Title: GNB4, Guanine nucleotide-binding protein subunit beta-4 in Homo sapiens [Q9HAV0] (entries 1 to 230 of 692)

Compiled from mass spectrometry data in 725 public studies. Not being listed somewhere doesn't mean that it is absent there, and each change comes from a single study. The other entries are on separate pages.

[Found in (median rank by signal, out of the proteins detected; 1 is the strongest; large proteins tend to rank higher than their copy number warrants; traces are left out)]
  temporal cortex  no. 6 of 5300 (1 study)
  bile duct  no. 110 of 4600 (1 study)
  temporal lobe  no. 100 of 3800 (1 study)
  microglia  no. 150 of 7200 (1 study)
  pancreatic islets  no. 210 of 6900 (1 study)
  retina  no. 130 of 2100 (1 study)
  occipital cortex  no. 180 of 3800 (1 study)
  parietal cortex  no. 190 of 3700 (1 study)
  HMy2.C1R cells  no. 300 of 7700 (1 study)
  nasal mucosa  no. 310 of 4000 (1 study)
  synovial fibroblasts  no. 420 of 6000 (1 study)
  medulla oblongata  no. 300 of 2900 (1 study)
  exocrine pancreas  no. 460 of 6700 (1 study)
  KCNR cells  no. 540 of 8700 (1 study)
  Mast97 cells  no. 580 of 8700 (1 study)
  iPSC-derived midbrain progenitor cells  no. 510 of 6700 (1 study)
  olfactory bulb  no. 380 of 3000 (2 studies, 85 to 670)
  adrenal gland  no. 420 of 3600 (1 study)
  A375R cells  no. 540 of 5600 (1 study)
  pelvis bone marrow  no. 560 of 5500 (1 study)
  MAST109 cells  no. 710 of 8700 (1 study)
  brain  no. 510 of 4500 (4 studies, 80 to 2500)
  trigeminal ganglion  no. 400 of 2300 (1 study)
  circulating osteoprogenitor cells  no. 460 of 2900 (1 study)
  articular chondrocytes  no. 730 of 7200 (1 study)
  thyroid  no. 390 of 2100 (2 studies, 270 to 520)
  iPSC-derived microglia  no. 620 of 4800 (4 studies, 160 to 2200)
  IMR-90 cells  no. 780 of 7500 (1 study)
  appendix  no. 400 of 2000 (1 study)
  vertebra bone marrow  no. 670 of 5400 (1 study)
  metastatic tumor  no. 420 of 2100 (1 study)
  Ewing sarcoma cells  no. 800 of 7300 (1 study)
  hippocampal graft (Homo sapiens with Mus musculus)  no. 830 of 7600 (1 study)
  UM-UC-3 cells  no. 700 of 5200 (1 study)
  placenta  no. 500 of 2500 (1 study)
  SKOV3-IP1 cells  no. 790 of 6300 (1 study)
  ovary  no. 600 of 3600 (2 studies, 170 to 1000)
  entorhinal cortex  no. 750 of 4800 (1 study)
  ARPE-19 cells  no. 900 of 6600 (2 studies, 200 to 1600)
  aortic valve  no. 690 of 3800 (1 study)
  iPSC-derived macrophages  no. 820 of 5300 (3 studies, 680 to 1600)
  premotor cortex  no. 700 of 3700 (1 study)
  HFE145 cells  no. 560 of 2400 (1 study)
  prostate  no. 580 of 2500 (1 study)
  monocyte-derived macrophages  no. 840 of 5000 (8 studies, middle half 560 to 1400)
  temporal artery  no. 780 of 4200 (1 study)
  induced hepatocytes  no. 960 of 5900 (1 study)
  spleen  no. 740 of 3200 (1 study)
  seminal vesicle  no. 550 of 1800 (1 study)
  CHLA-266 cells  no. 690 of 2700 (1 study)
  OVCAR-8 cells  no. 1100 of 6300 (2 studies, 630 to 1500)
  CA1 region of hippocampus  no. 980 of 5300 (1 study)
  thoracic aorta  no. 1100 of 6800 (1 study)
  adipose-derived stem cells  no. 760 of 3100 (1 study)
  perirhinal cortex  no. 970 of 4900 (1 study)
  bone marrow mesenchymal stromal cells  no. 970 of 4800 (2 studies, 600 to 1300)
  frontal cortex  no. 850 of 3700 (5 studies, 120 to 950)
  monocyte-derived mature dendritic cells  no. 890 of 3900 (1 study)
  OCI-AML5 cells  no. 1100 of 5900 (1 study)
  monocyte-derived mature dendritic cells (Homo sapiens with Human alphaherpesvirus 1)  no. 920 of 3900 (1 study)
  NB4 cells  no. 1200 of 6000 (1 study)
  endometrium  no. 960 of 4000 (1 study)
  monocyte-derived mature dendritic cells (Homo sapiens with Human alphaherpesvirus 2)  no. 950 of 3900 (1 study)
  mature monocyte-derived dendritic cells (Homo sapiens with human herpesvirus 2)  no. 950 of 3800 (1 study)
  pancreatic tumor  no. 1400 of 8200 (2 studies, 810 to 2000)
  PLB-985 cells  no. 1200 of 5900 (1 study)
  meibomian gland carcinoma cells  no. 960 of 3800 (1 study)
  KG-1 cells  no. 1300 of 6000 (1 study)
  skull bone marrow  no. 1100 of 4300 (1 study)
  anus  no. 830 of 2600 (1 study)
  SIG-M5 cells  no. 1300 of 5800 (1 study)
  white matter  no. 930 of 3100 (4 studies, 440 to 1400)
  THP-1 macrophages (Homo sapiens with Vaccinia virus)  no. 1400 of 7200 (1 study)
  brainstem  no. 1100 of 4000 (1 study)
  substantia nigra  no. 1200 of 5200 (1 study)
  platelets  no. 1000 of 3500 (5 studies, 140 to 1400)
  amygdala  no. 700 of 1700 (1 study)
  blood neutrophils  no. 1100 of 3900 (8 studies, middle half 950 to 1200)
  MCF7-TR cells  no. 960 of 3100 (1 study)
  PL-21 cells  no. 1300 of 5700 (1 study)
  SKM-1 cells  no. 1400 of 6000 (1 study)
  BLM cells  no. 1600 of 7700 (1 study)
  SK-MEL-147 cells  no. 1600 of 8000 (1 study)
  occipital artery  no. 1200 of 4200 (1 study)
  HL-60 cells  no. 1400 of 5500 (2 studies, 1100 to 1600)
  LPS141 cells  no. 1500 of 6600 (1 study)
  neutrophils  no. 1100 of 3200 (3 studies, 980 to 1500)
  KG-1a cells  no. 1500 of 6000 (1 study)
  HEL cells  no. 1400 of 5500 (1 study)
  HMEC-1 cells  no. 1100 of 3300 (1 study)
  OCI-AML2 cells  no. 1400 of 5200 (2 studies, 1200 to 1600)
  high-grade glioma  no. 1100 of 3500 (2 studies, 700 to 1600)
  HEL92.1.7 cells  no. 1500 of 5800 (1 study)
  ML-2 cells  no. 1500 of 5800 (1 study)
  MelJuSo cells  no. 1700 of 6700 (1 study)
  stratum corneum  no. 1200 of 3500 (1 study)
  peripheral blood AML blasts  no. 1500 of 5500 (1 study)
  QBI-293 cells  no. 1700 of 7000 (1 study)
  SET-2 cells  no. 1600 of 5900 (1 study)
  metastatic pancreatic ductal adenocarcinoma tumor  no. 1800 of 7000 (1 study)
  Mono-Mac-6 cells  no. 1600 of 6000 (1 study)
  UT-7 cells  no. 1600 of 5900 (1 study)
  BEAS-2B cells  no. 1500 of 5100 (2 studies, 1100 to 2000)
  mature monocyte-derived dendritic cells (Homo sapiens with human herpesvirus 1)  no. 1300 of 3800 (1 study)
  hippocampus  no. 1400 of 4200 (3 studies, 1300 to 1900)
  epidermal keratinocytes  no. 1200 of 3400 (2 studies, 680 to 1800)
  cerebral cortex  no. 1600 of 5500 (5 studies, 530 to 2000)
  RS4;11 cells  no. 1600 of 5800 (1 study)
  dermal fibroblasts  no. 1600 of 5700 (7 studies, 830 to 3000)
  peripheral blood mononuclear cells  no. 1700 of 6300 (3 studies, 810 to 1800)
  AML cells  no. 1700 of 5800 (4 studies, 340 to 3700)
  mature monocyte-derived dendritic cells  no. 1400 of 3800 (1 study)
  lung  no. 1200 of 3200 (8 studies, middle half 880 to 1600)
  SCaBER cells  no. 1600 of 5400 (1 study)
  EOL-1 cells  no. 1700 of 5900 (1 study)
  peripheral blood leukemia cells  no. 1700 of 5600 (3 studies, 1500 to 1900)
  mesenchymal stem cells  no. 1800 of 6800 (3 studies, 1600 to 2400)
  femoral artery  no. 1300 of 3600 (1 study)
  hepatic stellate cells  no. 1800 of 6400 (1 study)
  skin tumor  no. 1300 of 3500 (2 studies, 100 to 2500)
  MM6 cells  no. 1700 of 5900 (1 study)
  monocyte-derived dendritic cells  no. 1000 of 2100 (1 study)
  ME-1 cells  no. 1700 of 5800 (1 study)
  umbilical vein endothelial cells  no. 1700 of 5400 (5 studies, 220 to 3700)
  induced neurons  no. 1900 of 6700 (4 studies, 1100 to 2200)
  blood platelets  no. 1000 of 1900 (3 studies, 650 to 2000)
  MUTZ-3 cells  no. 1500 of 4200 (1 study)
  22Rv1 cells  no. 1800 of 5900 (2 studies, 360 to 3100)
  JHOC-5 cells  no. 1900 of 6900 (2 studies, 300 to 3500)
  glioblastoma cells  no. 1800 of 6400 (5 studies, 1400 to 3400)
  patient-derived glioblastoma cells  no. 1500 of 4100 (1 study)
  infrarenal aorta  no. 1100 of 2300 (1 study)
  colon  no. 1400 of 3800 (4 studies, 330 to 2600)
  HT-1080 cells  no. 1900 of 6600 (4 studies, 1600 to 2900)
  AML blasts  no. 1700 of 5000 (1 study)
  MV4-11 cells  no. 1900 of 6300 (4 studies, 160 to 4600)
  glioma stem cells  no. 2000 of 7000 (1 study)
  iPSC-derived cardioids  no. 1600 of 4600 (1 study)
  skin mast cells  no. 1300 of 2900 (1 study)
  hTERT-BJ-5ta fibroblasts  no. 1200 of 2300 (1 study)
  amniotic fluid cells  no. 1300 of 2700 (1 study)
  NCI-H1975 cells  no. 2200 of 7900 (1 study)
  iPSC-derived astrocytes (Homo sapiens with JC polyomavirus)  no. 2100 of 7600 (1 study)
  differentiated neural progenitor cells  no. 1900 of 5900 (1 study)
  placental villi  no. 1400 of 3200 (1 study)
  iPSC-derived astrocytes  no. 2000 of 6800 (3 studies, 1400 to 2900)
  iPSC-derived midbrain dopaminergic neurons  no. 2000 of 6800 (2 studies, 1500 to 2600)
  olfactory mucosa  no. 1400 of 3300 (1 study)
  K029A cells  no. 2000 of 6600 (1 study)
  Kasumi-1 cells  no. 1700 of 4500 (3 studies, 1200 to 2300)
  induced pluripotent stem cells  no. 2200 of 7800 (9 studies, middle half 1700 to 3900)
  SF188 cells  no. 1300 of 2800 (1 study)
  differentiated neurons  no. 1400 of 3200 (1 study)
  fibroblasts  no. 2100 of 6800 (5 studies, 1400 to 3000)
  skin  no. 1500 of 3700 (7 studies, 250 to 2400)
  placental villi (Homo sapiens with Zika virus)  no. 1400 of 3200 (1 study)
  intervertebral disc (Homo sapiens with Mycobacterium tuberculosis)  no. 940 of 1400 (1 study)
  organotypic epidermis  no. 2100 of 6700 (1 study)
  SiHa cells  no. 970 of 1400 (1 study)
  macrophages  no. 1500 of 3600 (2 studies, 1200 to 1900)
  bone marrow stromal cells  no. 1400 of 2800 (2 studies, 620 to 2100)
  left atrium  no. 1900 of 5300 (1 study)
  PC-3 cells  no. 2300 of 7900 (2 studies, 360 to 4300)
  tonsil  no. 1600 of 3600 (2 studies, 740 to 2400)
  iPSC-derived cortical neurons  no. 1900 of 5500 (2 studies, 1600 to 2200)
  H1792 cells  no. 1400 of 2900 (1 study)
  adrenal medulla  no. 1300 of 2400 (1 study)
  dorsolateral prefrontal cortex  no. 1400 of 2800 (1 study)
  SEM cells  no. 2400 of 8100 (1 study)
  pelvis  no. 2000 of 5400 (1 study)
  liver sinusoidal endothelial cells  no. 2200 of 6800 (1 study)
  lung tumor  no. 1900 of 4700 (3 studies, 1200 to 4100)
  SH-SY5Y cells  no. 2400 of 7500 (11 studies, middle half 1600 to 3100)
  motor cortex  no. 1500 of 3000 (1 study)
  middle temporal gyrus  no. 1600 of 3200 (1 study)
  semen  no. 1200 of 1800 (1 study)
  cytotrophoblast progenitor cells  no. 1500 of 2900 (1 study)
  Flp-In 293 cells  no. 2400 of 7700 (1 study)
  EA.hy926 cells  no. 2500 of 7900 (2 studies, 1400 to 3600)
  infected red blood cells (Plasmodium falciparum with Homo sapiens)  no. 1200 of 1900 (1 study)
  KYSE-270 cells  no. 2600 of 8300 (1 study)
  low-density neutrophils  no. 1600 of 3200 (1 study)
  intermediate monocytes  no. 1800 of 4100 (1 study)
  foreskin fibroblasts  no. 2400 of 7200 (1 study)
  SK-MEL-2 cells  no. 2300 of 6600 (1 study)
  OCI-AML3 cells  no. 1900 of 4300 (3 studies, 1200 to 2400)
  cholangiocytes  no. 2500 of 7500 (1 study)
  neural stem cells  no. 2600 of 8400 (2 studies, 1800 to 3500)
  myocardium  no. 2200 of 6000 (1 study)
  frontal lobe  no. 1600 of 3000 (1 study)
  colon submucosa/wall  no. 1600 of 3000 (1 study)
  C-28/I2 cells  no. 1800 of 3800 (1 study)
  CuFi-5 cells  no. 1800 of 3700 (1 study)
  HAP1 cells  no. 2400 of 6700 (10 studies, middle half 2100 to 3100)
  monocytes  no. 1700 of 3400 (2 studies, 1600 to 1800)
  myotubes  no. 1800 of 3700 (2 studies, 1600 to 2000)
  skin organoid epidermis  no. 2500 of 7100 (1 study)
  kidney  no. 1800 of 3700 (2 studies, 1600 to 2000)
  aortic endothelial cells  no. 2300 of 6100 (2 studies, 2000 to 2600)
  pancreatic stroma  no. 2200 of 5300 (1 study)
  lung endothelial cells  no. 2700 of 8500 (1 study)
  colorectal tumor  no. 2400 of 6600 (2 studies, 1700 to 3100)
  thrombus  no. 1400 of 2300 (1 study)
  H460 cells  no. 2400 of 6500 (1 study)
  PEO1 cells  no. 2400 of 6300 (1 study)
  cardiac endothelial cells  no. 2700 of 8400 (1 study)
  H1944 cells  no. 1500 of 2700 (1 study)
  OV231 cells  no. 2500 of 7200 (1 study)
  3D bone model  no. 1700 of 3300 (1 study)
  liver endothelial cells  no. 2800 of 8400 (1 study)
  prefrontal cortex  no. 2800 of 8500 (1 study)
  coronary artery smooth muscle cells  no. 1800 of 3600 (2 studies, 1500 to 2100)
  sensorimotor cortex  no. 1700 of 3200 (1 study)
  THP-1 cells  no. 2300 of 6000 (11 studies, middle half 1700 to 2500)
  HFFF-TERT fibroblasts (Homo sapiens with human cytomegalovirus)  no. 2300 of 5800 (1 study)
  SD-1 cells  no. 2300 of 5700 (1 study)
  CD34+ bone marrow cells  no. 1900 of 4100 (1 study)
  endothelial cells  no. 2000 of 4300 (1 study)
  urinary bladder  no. 2100 of 4600 (1 study)
  HSMM-C3 cells  no. 2000 of 4100 (1 study)
  left ventricle  no. 2400 of 6200 (3 studies, 2000 to 4200)
  kidney endothelial cells  no. 2800 of 8500 (1 study)
  NALM-6 cells  no. 2800 of 8100 (1 study)
  right atrial appendage  no. 1900 of 3900 (1 study)
  fibroblasts (Homo sapiens with Murine respirovirus)  no. 2600 of 7300 (1 study)
  visceral adipose tissue  no. 1500 of 2500 (1 study)
  midbrain organoids  no. 2500 of 6300 (1 study)
  HEK293 Flp-In cells  no. 2800 of 8400 (1 study)
  BT-549 cells  no. 2700 of 7200 (2 studies, 1900 to 3400)
  monocytes (Homo sapiens with Zika virus)  no. 1700 of 2800 (1 study)